Uncharacterized protein (A0A3Q2U669), Gallus gallus

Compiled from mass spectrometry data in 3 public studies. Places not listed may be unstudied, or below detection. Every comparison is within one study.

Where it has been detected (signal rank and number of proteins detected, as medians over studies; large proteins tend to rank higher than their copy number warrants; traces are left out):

• midbrain: rank 1600 of 5800 (1 study)
• chondrogenic micromass culture: rank 3100 of 5900 (1 study)

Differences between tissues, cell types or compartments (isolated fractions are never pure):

• migrasomes (trypsin) vs cell body [Gallus gallus embryo cells]: 1.5-fold higher (n=2)